Macaca mulatta GPC4 (Glypican-4)

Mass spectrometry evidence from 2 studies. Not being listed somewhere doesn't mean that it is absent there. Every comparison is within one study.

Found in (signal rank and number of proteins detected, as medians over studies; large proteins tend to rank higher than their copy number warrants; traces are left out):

pituitary gland; #2400 of 7200 (1 study)

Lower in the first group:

albumin-depleted amniotic fluid from pregnant rhesus macaques | gestation day 110 vs day 85 | 1.5× (n=7)
albumin-depleted amniotic fluid from pregnant rhesus macaques | gestation day 135 vs day 85 | 1.5× (n=7)